Saliva proteome of female Pou2f3-knockout versus wild-type C57BL/6J mice

Pou2f3 is a transcription factor required for tuft cells to form, and mice lacking it have no tuft cells. Pilocarpine-stimulated saliva was collected from 8-week-old female knockout and wild-type C57BL/6J mice. The knockout is global, so effects on saliva may arise from tuft cell loss outside the salivary glands as well as within them.

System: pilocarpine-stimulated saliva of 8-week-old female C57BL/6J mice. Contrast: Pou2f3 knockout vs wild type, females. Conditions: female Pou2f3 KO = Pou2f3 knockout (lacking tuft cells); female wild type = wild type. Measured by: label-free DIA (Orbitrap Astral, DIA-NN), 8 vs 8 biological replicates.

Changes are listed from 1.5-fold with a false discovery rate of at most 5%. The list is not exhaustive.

Of 2704 proteins compared, 2 were higher and 3 lower in “female Pou2f3 KO” than in “female wild type”.

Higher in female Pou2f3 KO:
• Mgll — 9.5×, 8/8 agree
• Dnaja4 — 2.4×, 7/7 agree

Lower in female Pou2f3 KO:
• Gp2 — 7.2×, 8/8 agree
• Tff2 — 5.8×, 8/8 agree
• Bpifb2 — 4.8×, 8/8 agree

The secretory and mucosal proteins GP2, trefoil factor 2 and BPI fold-containing protein B2 are lower in knockout saliva, while monoglyceride lipase is higher. BPI fold-containing protein B2 is also lower in male knockout saliva.